**Mesocricetus auratus Myoferlin isoform X4 (Myof)**

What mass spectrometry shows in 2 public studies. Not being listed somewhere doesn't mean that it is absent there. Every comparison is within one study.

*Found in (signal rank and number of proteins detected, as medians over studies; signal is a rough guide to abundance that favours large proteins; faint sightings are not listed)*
* BHK-21 cells	no. 42 of 7000 (1 study)
* inferior colliculus	no. 2500 of 5000 (1 study)

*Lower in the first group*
* 4 °C cold exposure vs 37 °C [hamster BHK-21 fibroblast cells]: 1.3× (n=4)